# Drosophila melanogaster COX5A – Cytochrome c oxidase subunit 5A, mitochondrial

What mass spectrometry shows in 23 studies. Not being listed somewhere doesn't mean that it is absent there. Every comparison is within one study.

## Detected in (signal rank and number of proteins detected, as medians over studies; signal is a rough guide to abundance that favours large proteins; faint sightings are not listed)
  flight muscle [#32 of 2200 (1 study)]
  prepupa [#88 of 6900 (1 study)]
  testis [#93 of 5700 (1 study)]
  female reproductive tract [#69 of 1700 (1 study)]
  whole body [#97 of 3100 (3 studies, 54 to 460)]
  larva [#160 of 5100 (2 studies, 72 to 240)]
  male accessory gland [#120 of 1500 (1 study)]
  head [#280 of 4600 (4 studies, 89 to 550)]
  embryo [#220 of 1600 (1 study)]
  midgut [#270 of 1400 (3 studies, 150 to 440)]
  S2R+ cells [#1600 of 4200 (1 study)]

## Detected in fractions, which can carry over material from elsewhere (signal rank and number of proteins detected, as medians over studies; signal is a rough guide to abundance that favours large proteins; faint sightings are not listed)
  brain, mitochondria [#24 of 2000 (1 study)]
  Kc167 cells, nucleus [#83 of 3600 (1 study)]
  embryo, nucleus [#140 of 3600 (1 study)]
  L2-4 cells, membranes [#400 of 3900 (1 study)]
  L2-4 cells, final pellet [#420 of 3300 (1 study)]
  S2 cells, lipid droplets [#570 of 4100 (1 study)]
  L2-4 cells, soluble nuclear extract [#1100 of 3800 (1 study)]

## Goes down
  POLγ exonuclease-deficient mtDNA mutator vs tamas wild-type control — fat body of third instar Drosophila melanogaster larvae — 2.3-fold (n=4)
  P. entomophila infection (6 h) vs uninfected — dissected guts of adult male Drosophila melanogaster — 1.9-fold (n=5)
  P. entomophila infection (16 h) vs uninfected — dissected guts of adult male Drosophila melanogaster — 1.8-fold (n=5)
  P. entomophila infection (16 h) vs uninfected — dissected guts of adult female Drosophila melanogaster — 3.2-fold (n=5)
  salm knockdown vs wild type — indirect flight muscles of adult Drosophila melanogaster — 2.2-fold (n=2)
  POLγ exonuclease-deficient mtDNA mutator vs tamas wild-type control — whole third instar Drosophila melanogaster larvae — 2.1-fold (n=4)
  0 h RPF vs -4 h RPF — midguts of w1118 Drosophila melanogaster animals — 1.7-fold (n=4)
  Lsp2 knockdown vs control — Drosophila melanogaster prepupae — 1.7-fold (n=6)

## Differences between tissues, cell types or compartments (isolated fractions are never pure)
  jump muscle vs flight muscle — Drosophila melanogaster — 6.9-fold lower (n=2)